== rpsC, Small ribosomal subunit protein uS3 in Streptococcus pneumoniae ==

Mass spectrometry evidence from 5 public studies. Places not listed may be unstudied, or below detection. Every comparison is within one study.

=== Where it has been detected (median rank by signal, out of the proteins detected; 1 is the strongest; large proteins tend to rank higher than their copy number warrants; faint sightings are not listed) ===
- cultured cells; no. 31 of 1100 (3 studies, 24 to 38)

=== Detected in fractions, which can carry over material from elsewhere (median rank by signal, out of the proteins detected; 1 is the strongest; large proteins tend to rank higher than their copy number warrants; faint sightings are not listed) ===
- cultured cells, cell surface; no. 15 of 150 (1 study)
- cultured cells, extracellular vesicles; no. 59 of 660 (1 study)